KIAA1949 (PPP1R18) in Bos taurus

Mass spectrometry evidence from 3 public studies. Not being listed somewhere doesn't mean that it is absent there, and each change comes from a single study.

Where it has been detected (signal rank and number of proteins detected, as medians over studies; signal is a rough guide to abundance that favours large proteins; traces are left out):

  myoblasts: rank 1900 of 4800 (1 study)
  MDBK cells (Bos taurus with Caprine alphaherpesvirus 1): rank 2200 of 3100 (1 study)
  MDBK cells: rank 2200 of 3100 (1 study)
  testis: rank 3000 of 4400 (1 study)